== Chlorocebus sabaeus MGST1 (Microsomal glutathione S-transferase 1) ==

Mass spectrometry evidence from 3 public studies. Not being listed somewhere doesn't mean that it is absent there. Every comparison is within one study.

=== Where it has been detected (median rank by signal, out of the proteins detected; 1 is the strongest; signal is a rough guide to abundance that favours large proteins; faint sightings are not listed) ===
- Vero E6 cells — rank 2100 of 5100 (2 studies, 1900 to 2300)
- Vero E6 cells (Chlorocebus sabaeus with Severe acute respiratory syndrome coronavirus 2) — rank 2100 of 5200 (2 studies, 1600 to 2700)
- COS-7 cells — rank 2700 of 7900 (1 study)

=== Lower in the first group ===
- SARS-CoV-2 infection (24 h) vs mock [Vero E6 African green monkey kidney cells]: 1.4× (n=3)